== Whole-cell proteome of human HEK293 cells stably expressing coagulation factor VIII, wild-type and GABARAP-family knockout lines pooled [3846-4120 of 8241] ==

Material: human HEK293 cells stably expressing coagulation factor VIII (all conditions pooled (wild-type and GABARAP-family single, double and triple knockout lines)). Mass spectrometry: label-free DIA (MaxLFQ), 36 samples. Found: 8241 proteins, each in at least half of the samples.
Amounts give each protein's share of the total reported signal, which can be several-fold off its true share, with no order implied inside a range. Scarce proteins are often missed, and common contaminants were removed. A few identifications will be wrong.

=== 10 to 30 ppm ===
Adenylate cyclase type 9 (ADCY9) [O60503]; AF4/FMR2 family member 4 (AFF4) [Q9UHB7]; Arf-GAP with GTPase, ANK repeat and PH domain-containing protein 3 (AGAP3) [Q96P47]; Cytosolic carboxypeptidase 1 (AGTPBP1) [Q9UPW5]; Axin interactor, dorsalization-associated protein (AIDA) [Q96BJ3]; AKT-interacting protein (AKTIP) [Q9H8T0]; Alpha-1,3/1,6-mannosyltransferase ALG2 (ALG2) [Q9H553]; Dol-P-Man:Man(5)GlcNAc(2)-PP-Dol alpha-1,3-mannosyltransferase (ALG3) [Q92685]; Alpha-ketoglutarate-dependent dioxygenase alkB homolog 3 (ALKBH3) [Q96Q83]; E3 ubiquitin-protein ligase AMFR (AMFR) [Q9UKV5]; Ankyrin repeat and SAM domain-containing protein 1A (ANKS1A) [Q92625]; Anoctamin-6 (ANO6) [Q4KMQ2]; MICOS complex subunit MIC27 (APOOL) [Q6UXV4]; Brefeldin A-inhibited guanine nucleotide-exchange protein 2 (ARFGEF2) [Q9Y6D5]; AT-rich interactive domain-containing protein 2 (ARID2) [Q68CP9]; ADP-ribosylation factor-like protein 6-interacting protein 6 (ARL6IP6) [Q8N6S5]; Ataxin-7-like protein 3B (ATXN7L3B) [Q96GX2]; BCAS3 microtubule associated cell migration factor (BCAS3) [Q9H6U6]; Biogenesis of lysosome-related organelles complex 1 subunit 1 (BLOC1S1) [P78537]; BUD13 homolog (BUD13) [Q9BRD0]; UPF0449 protein C19orf25 (C19orf25) [Q9UFG5]; C2 domain-containing protein 5 (C2CD5) [Q86YS7]; Coiled-coil domain-containing protein 18 (CCDC18) [Q5T9S5]; Girdin (CCDC88A) [Q3V6T2]; Cyclin-L1 (CCNL1) [Q9UK58]; Cyclin-T1 (CCNT1) [O60563]; Cdc42 effector protein 4 (CDC42EP4) [Q9H3Q1]; Threonylcarbamoyladenosine tRNA methylthiotransferase (CDKAL1) [Q5VV42].
Ceramide transfer protein (CERT1) [Q9Y5P4]; N-chimaerin (CHN1) [P15882]; Cytosolic iron-sulfur assembly component 3 (CIAO3) [Q9H6Q4]; Calsyntenin-1 (CLSTN1) [O94985]; Conserved oligomeric Golgi complex subunit 6 (COG6) [Q9Y2V7]; COMM domain-containing protein 2 (COMMD2) [Q86X83]; COMM domain-containing protein 4 (COMMD4) [Q9H0A8]; Carnitine O-acetyltransferase (CRAT) [P43155]; Cysteine and glycine-rich protein 2 (CSRP2) [Q16527]; CTTNBP2 N-terminal-like protein (CTTNBP2NL) [Q9P2B4]; CUE domain-containing protein 2 (CUEDC2) [Q9H467]; CXXC-type zinc finger protein 1 (CXXC1) [Q9P0U4]; Death domain-associated protein 6 (DAXX) [Q9UER7]; DDB1- and CUL4-associated factor 16 (DCAF16) [Q9NXF7]; ATP-dependent RNA helicase DDX51 (DDX51) [Q8N8A6]; Deoxyribose-phosphate aldolase (DERA) [Q9Y315]; Desumoylating isopeptidase 1 (DESI1) [Q6ICB0]; DNA fragmentation factor subunit beta (DFFB) [O76075]; Protein diaphanous homolog 2 (DIAPH2) [O60879]; Endoribonuclease Dicer (DICER1) [Q9UPY3]; Dystrophin (DMD) [P11532]; UDP-N-acetylglucosamine--dolichyl-phosphate N-acetylglucosaminephosphotransferase (DPAGT1) [Q9H3H5]; Ribonuclease 3 (DROSHA) [Q9NRR4]; Eukaryotic elongation factor 2 kinase (EEF2K) [O00418]; Egl nine homolog 1 (EGLN1) [Q9GZT9]; Epidermal growth factor receptor kinase substrate 8 (EPS8) [Q12929]; Endoplasmic reticulum metallopeptidase 1 (ERMP1) [Q7Z2K6]; Protein phosphatase EYA3 (EYA3) [Q99504].
Histone-lysine N-methyltransferase EZH2 (EZH2) [Q15910]; 40-kDa huntingtin-associated protein (F8A1) [P23610]; Constitutive coactivator of peroxisome proliferator-activated receptor gamma (FAM120B) [Q96EK7]; F-box only protein 3 (FBXO3) [Q9UK99]; F-box/WD repeat-containing protein 11 (FBXW11) [Q9UKB1]; F-BAR domain only protein 2 (FCHO2) [Q0JRZ9]; Folliculin (FLCN) [Q8NFG4]; FYVE and coiled-coil domain-containing protein 1 (FYCO1) [Q9BQS8]; Ganglioside-induced differentiation-associated protein 1 (GDAP1) [Q8TB36]; Glycerophosphodiester phosphodiesterase 1 (GDE1) [Q9NZC3]; Golgi to ER traffic protein 4 homolog (GET4) [Q7L5D6]; Golgi apparatus protein 1 (GLG1) [Q92896]; Golgin subfamily A member 2 (GOLGA2) [Q08379]; Vesicle transport protein GOT1B (GOLT1B) [Q9Y3E0]; Golgi SNAP receptor complex member 1 (GOSR1) [O95249]; Glutathione peroxidase 1 (GPX1) [P07203]; G protein-coupled receptor kinase 6 (GRK6) [P43250]; Gelsolin (GSN) [P06396]; General transcription factor IIH subunit 4 (GTF2H4) [Q92759]; GTP-binding protein 10 (GTPBP10) [A4D1E9]; Glucoside xylosyltransferase 1 (GXYLT1) [Q4G148]; Very-long-chain (3R)-3-hydroxyacyl-CoA dehydratase 2 (HACD2) [Q6Y1H2]; Histone deacetylase 8 (HDAC8) [Q9BY41]; HEAT repeat-containing protein 6 (HEATR6) [Q6AI08]; Probable helicase with zinc finger domain (HELZ) [P42694]; Adenosine 5'-monophosphoramidase HINT3 (HINT3) [Q9NQE9]; Huntingtin-interacting protein 1 (HIP1) [O00291]; HLA class I histocompatibility antigen, C alpha chain (HLA-C) [P10321].
Abasic site processing protein HMCES (HMCES) [Q96FZ2]; 3-keto-steroid reductase/17-beta-hydroxysteroid dehydrogenase 7 (HSD17B7) [P56937]; (3R)-3-hydroxyacyl-CoA dehydrogenase (HSD17B8) [Q92506]; Heat shock 70 kDa protein 13 (HSPA13) [P48723]; Protein ILRUN (ILRUN) [Q9H6K1]; Inverted formin-2 (INF2) [Q27J81]; Type II inositol 1,4,5-trisphosphate 5-phosphatase (INPP5B) [P32019]; Integrator complex subunit 11 (INTS11) [Q5TA45]; Integrator complex subunit 4 (INTS4) [Q96HW7]; Integrator complex subunit 7 (INTS7) [Q9NVH2]; Ras GTPase-activating-like protein IQGAP3 (IQGAP3) [Q86VI3]; E3 ubiquitin-protein ligase Itchy homolog (ITCH) [Q96J02]; Inositol-tetrakisphosphate 1-kinase (ITPK1) [Q13572]; BTB/POZ domain-containing protein KCTD3 (KCTD3) [Q9Y597]; Lysine-specific demethylase 4A (KDM4A) [O75164]; 3-ketodihydrosphingosine reductase (KDSR) [Q06136]; Kinesin-like protein KIF1A (KIF1A) [Q12756]; Kinesin-like protein KIF7 (KIF7) [Q2M1P5]; Kinesin light chain 3 (KLC3) [Q6P597]; Kinetochore-associated protein 1 (KNTC1) [P50748]; tRNA wybutosine-synthesizing protein 4 (LCMT2) [O60294]; LIM domain-containing protein 1 (LIMD1) [Q9UGP4]; Leucyl-cystinyl aminopeptidase (LNPEP) [Q9UIQ6]; Lon protease homolog 2, peroxisomal (LONP2) [Q86WA8]; Leucine-rich repeat-containing protein 1 (LRRC1) [Q9BTT6]; E3 ubiquitin-protein ligase LRSAM1 (LRSAM1) [Q6UWE0]; Protein LSM14 homolog B (LSM14B) [Q9BX40]; LYR motif-containing protein 4 (LYRM4) [Q9HD34].
Membrane-associated guanylate kinase, WW and PDZ domain-containing protein 3 (MAGI3) [Q5TCQ9]; Dual specificity mitogen-activated protein kinase kinase 7 (MAP2K7) [O14733]; Mitogen-activated protein kinase 8 (MAPK8) [P45983]; MAP kinase-activated protein kinase 2 (MAPKAPK2) [P49137]; Methylcrotonoyl-CoA carboxylase subunit alpha, mitochondrial (MCCC1) [Q96RQ3]; Calcium uniporter protein, mitochondrial (MCU) [Q8NE86]; Magnesium-dependent phosphatase 1 (MDP1) [Q86V88]; Mediator of RNA polymerase II transcription subunit 11 (MED11) [Q9P086]; Mediator of RNA polymerase II transcription subunit 17 (MED17) [Q9NVC6]; Mediator of RNA polymerase II transcription subunit 23 (MED23) [Q9ULK4]; Mediator of RNA polymerase II transcription subunit 25 (MED25) [Q71SY5]; eEF1A lysine and N-terminal methyltransferase (METTL13) [Q8N6R0]; Alpha-1,6-mannosyl-glycoprotein 2-beta-N-acetylglucosaminyltransferase (MGAT2) [Q10469]; Myeloid leukemia factor 2 (MLF2) [Q15773]; Small ribosomal subunit protein bS18m (MRPS18C) [Q9Y3D5]; 5-formyltetrahydrofolate cyclo-ligase (MTHFS) [P49914]; Phosphatidylinositol-3,5-bisphosphate 3-phosphatase MTMR2 (MTMR2) [Q13614]; Unconventional myosin-IXb (MYO9B) [Q13459]; Nuclear receptor coactivator 6 (NCOA6) [Q14686]; Nuclear receptor coactivator 7 (NCOA7) [Q8NI08]; Complex I intermediate-associated protein 30, mitochondrial (NDUFAF1) [Q9Y375]; NADH dehydrogenase [ubiquinone] 1 beta subcomplex subunit 7 (NDUFB7) [P17568]; Nectin-2 (NECTIN2) [Q92692]; Nucleolus and neural progenitor protein (NEPRO) [Q6NW34]; NF-X1-type zinc finger protein NFXL1 (NFXL1) [Q6ZNB6]; Neuroguidin (NGDN) [Q8NEJ9]; Nitric oxide-associated protein 1 (NOA1) [Q8NC60]; Nucleolar protein 11 (NOL11) [Q9H8H0].
Nucleolar protein 12 (NOL12) [Q9UGY1]; Nucleolar protein 6 (NOL6) [Q9H6R4]; Ribosome biogenesis protein NOP53 (NOP53) [Q9NZM5]; COUP transcription factor 2 (NR2F2) [P24468]; Nuclear receptor-binding protein (NRBP1) [Q9UHY1]; Nurim (NRM) [Q8IXM6]; Kinetochore-associated protein NSL1 homolog (NSL1) [Q96IY1]; Endonuclease III-like protein 1 (NTHL1) [P78549]; Origin recognition complex subunit 4 (ORC4) [O43929]; Origin recognition complex subunit 6 (ORC6) [Q9Y5N6]; Oxysterol-binding protein-related protein 2 (OSBPL2) [Q9H1P3]; Osteopetrosis-associated transmembrane protein 1 (OSTM1) [Q86WC4]; Phosphofurin acidic cluster sorting protein 1 (PACS1) [Q6VY07]; Serine/threonine-protein kinase PAK 4 (PAK4) [O96013]; Paladin (PALD1) [Q9ULE6]; PAX3- and PAX7-binding protein 1 (PAXBP1) [Q9Y5B6]; PHD finger protein 23 (PHF23) [Q9BUL5]; E3 SUMO-protein ligase PIAS4 (PIAS4) [Q8N2W9]; PIN2/TERF1-interacting telomerase inhibitor 1 (PINX1) [Q96BK5]; Phosphatidylinositol 5-phosphate 4-kinase type-2 gamma (PIP4K2C) [Q8TBX8]; Serine/threonine-protein kinase N3 (PKN3) [Q6P5Z2]; 1-phosphatidylinositol 4,5-bisphosphate phosphodiesterase delta-3 (PLCD3) [Q8N3E9]; Pleckstrin homology domain-containing family A member 5 (PLEKHA5) [Q9HAU0]; Polyamine-modulated factor 1 (PMF1) [Q6P1K2]; DNA polymerase epsilon catalytic subunit A (POLE) [Q07864]; DNA-directed RNA polymerase III subunit RPC2 (POLR3B) [Q9NW08]; Ribonuclease P protein subunit p29 (POP4) [O95707]; Inositol hexakisphosphate and diphosphoinositol-pentakisphosphate kinase 2 (PPIP5K2) [O43314].
E3 ubiquitin-protein ligase PPP1R11 (PPP1R11) [O60927]; Serine/threonine-protein phosphatase 2A 56 kDa regulatory subunit alpha isoform (PPP2R5A) [Q15172]; Serine/threonine-protein phosphatase 2B catalytic subunit beta isoform (PPP3CB) [P16298]; 5'-AMP-activated protein kinase subunit beta-2 (PRKAB2) [O43741]; Proline and serine-rich protein 1 (PROSER1) [Q86XN7]; Presenilin-1 (PSEN1) [P49768]; Phosphatidylserine synthase 2 (PTDSS2) [Q9BVG9]; Prostaglandin reductase 2 (PTGR2) [Q8N8N7]; Glycogen phosphorylase, muscle form (PYGM) [P11217]; Rab GTPase-activating protein 1 (RABGAP1) [Q9Y3P9]; Cell cycle checkpoint protein RAD1 (RAD1) [O60671]; E3 ubiquitin-protein ligase RAD18 (RAD18) [Q9NS91]; RNA-binding protein 12B (RBM12B) [Q8IXT5]; RNA-binding protein 42 (RBM42) [Q9BTD8]; RNA-binding protein 5 (RBM5) [P52756]; RCC1 domain-containing protein 1 (RCCD1) [A6NED2]; RAB11-binding protein RELCH (RELCH) [Q9P260]; MHC class II regulatory factor RFX1 (RFX1) [P22670]; Rhomboid domain-containing protein 2 (RHBDD2) [Q6NTF9]; Receptor-interacting serine/threonine-protein kinase 1 (RIPK1) [Q13546]; E3 ubiquitin-protein ligase RNF113A (RNF113A) [O15541]; E3 ubiquitin-protein ligase RNF181 (RNF181) [Q9P0P0]; Ribosome production factor 2 homolog (RPF2) [Q9H7B2]; Sacsin (SACS) [Q9NZJ4]; Protein SCAF11 (SCAF11) [Q99590]; Protein SCO2 homolog, mitochondrial (SCO2) [O43819]; Splicing regulator SDE2 (SDE2) [Q6IQ49]; Actin-histidine N-methyltransferase (SETD3) [Q86TU7].
Splicing factor 3B subunit 5 (SF3B5) [Q9BWJ5]; Vesicle transport protein SFT2A (SFT2D1) [Q8WV19]; Vesicle transport protein SFT2C (SFT2D3) [Q587I9]; Sideroflexin-3 (SFXN3) [Q9BWM7]; Sideroflexin-4 (SFXN4) [Q6P4A7]; SH3 domain-binding protein 1 (SH3BP1) [Q9Y3L3]; NAD-dependent protein deacetylase sirtuin-1 (SIRT1) [Q96EB6]; Solute carrier family 12 member 2 (SLC12A2) [P55011]; Acetyl-coenzyme A transporter 1 (SLC33A1) [O00400]; Nonsense-mediated mRNA decay factor SMG9 (SMG9) [Q9H0W8]; Sphingomyelin phosphodiesterase (SMPD1) [P17405]; Beta-1-syntrophin (SNTB1) [Q13884]; Vinexin (SORBS3) [O60504]; Spermatogenesis-associated serine-rich protein 2 (SPATS2) [Q86XZ4]; Serine palmitoyltransferase 2 (SPTLC2) [O15270]; Steroid receptor RNA activator 1 (SRA1) [Q9HD15]; Helicase SRCAP (SRCAP) [Q6ZRS2]; Single-stranded DNA-binding protein 3 (SSBP3) [Q9BWW4]; StAR-related lipid transfer protein 7, mitochondrial (STARD7) [Q9NQZ5]; Signal transducer and activator of transcription 5B (STAT5B) [P51692]; Metalloreductase STEAP3 (STEAP3) [Q658P3]; Striatin-interacting protein 1 (STRIP1) [Q5VSL9]; Syntaxin-6 (STX6) [O43752]; SURP and G-patch domain-containing protein 1 (SUGP1) [Q8IWZ8]; Supervillin (SVIL) [O95425]; Transcription initiation factor TFIID subunit 9 (TAF9) [Q16594]; TBC1 domain family member 13 (TBC1D13) [Q9NVG8]; F-box-like/WD repeat-containing protein TBL1X (TBL1X) [O60907].
TATA box-binding protein-like 1 (TBPL1) [P62380]; TRPM8 channel-associated factor 1 (TCAF1) [Q9Y4C2]; Ribosome quality control complex subunit TCF25 (TCF25) [Q9BQ70]; Tyrosyl-DNA phosphodiesterase 1 (TDP1) [Q9NUW8]; Telomeric repeat-binding factor 2-interacting protein 1 (TERF2IP) [Q9NYB0]; Trimethylguanosine synthase (TGS1) [Q96RS0]; tRNA (32-2'-O)-methyltransferase regulator THADA (THADA) [Q6YHU6]; Mitochondrial import inner membrane translocase subunit Tim22 (TIMM22) [Q9Y584]; Tight junction protein 1 (TJP1) [Q07157]; Transducin-like enhancer protein 4 (TLE4) [Q04727]; Transmembrane protein 106B (TMEM106B) [Q9NUM4]; Transmembrane protein 41B (TMEM41B) [Q5BJD5]; Torsin-1A (TOR1A) [O14656]; Torsin-3A (TOR3A) [Q9H497]; Trafficking protein particle complex subunit 1 (TRAPPC1) [Q9Y5R8]; E3 ubiquitin-protein ligase TRIM65 (TRIM65) [Q6PJ69]; Triple functional domain protein (TRIO) [O75962]; Tetratricopeptide repeat protein 5 (TTC5) [Q8N0Z6]; Dual specificity protein kinase TTK (TTK) [P33981]; Protein tweety homolog 3 (TTYH3) [Q9C0H2]; Thioredoxin domain-containing protein 15 (TXNDC15) [Q96J42]; Ubiquitin-conjugating enzyme E2 G1 (UBE2G1) [P62253]; Ubiquitin-conjugating enzyme E2 Q1 (UBE2Q1) [Q7Z7E8]; Ubiquitin-conjugating enzyme E2 R2 (UBE2R2) [Q712K3]; UBX domain-containing protein 6 (UBXN6) [Q9BZV1]; Ufm1-specific protease 2 (UFSP2) [Q9NUQ7]; Regulator of nonsense transcripts 2 (UPF2) [Q9HAU5]; Ubiquitin carboxyl-terminal hydrolase 13 (USP13) [Q92995].
UV radiation resistance-associated gene protein (UVRAG) [Q9P2Y5]; Vesicle-associated membrane protein 7 (VAMP7) [P51809]; Vitamin K epoxide reductase complex subunit 1 (VKORC1) [Q9BQB6]; Vitamin K epoxide reductase complex subunit 1-like protein 1 (VKORC1L1) [Q8N0U8]; Vacuolar protein sorting-associated protein 26C (VPS26C) [O14972]; Vacuolar protein sorting-associated protein 51 homolog (VPS51) [Q9UID3]; WASH complex subunit 5 (WASHC5) [Q12768]; Actin nucleation-promoting factor WASL (WASL) [O00401]; WD repeat-containing protein 19 (WDR19) [Q8NEZ3]; WD repeat-containing protein 55 (WDR55) [Q9H6Y2]; Telomerase Cajal body protein 1 (WRAP53) [Q9BUR4]; YEATS domain-containing protein 2 (YEATS2) [Q9ULM3]; Splicing factor YJU2 (YJU2) [Q9BW85]; YTH domain-containing protein 1 (YTHDC1) [Q96MU7]; Zinc finger and BTB domain-containing protein 2 (ZBTB2) [Q8N680]; Zinc finger and BTB domain-containing protein 21 (ZBTB21) [Q9ULJ3]; Zinc finger CCCH domain-containing protein 7B (ZC3H7B) [Q9UGR2]; Zinc finger CCCH-type antiviral protein 1-like (ZC3HAV1L) [Q96H79]; Zinc finger FYVE domain-containing protein 16 (ZFYVE16) [Q7Z3T8]; Zinc finger MYM-type protein 3 (ZMYM3) [Q14202]; Zinc finger protein 277 (ZNF277) [Q9NRM2]; Zinc finger protein 593 (ZNF593) [O00488]; Zinc finger protein 629 (ZNF629) [Q9UEG4].